Metastasis associated 1 (MTA1), Sus scrofa

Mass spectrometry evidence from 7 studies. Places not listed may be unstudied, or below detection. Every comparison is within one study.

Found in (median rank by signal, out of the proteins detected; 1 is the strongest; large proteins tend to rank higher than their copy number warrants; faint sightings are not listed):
- proximal colon: rank 1600 of 3500 (1 study)
- granulosa cells: rank 1600 of 3100 (1 study)
- distal colon: rank 1900 of 3200 (1 study)
- duodenum: rank 2000 of 3500 (1 study)
- pituitary gland: rank 3400 of 6400 (1 study)
- pancreas: rank 3500 of 6500 (2 studies, 3400 to 3500)
- pancreatic ductal organoids: rank 4100 of 8300 (1 study)
- lung: rank 3700 of 6100 (1 study)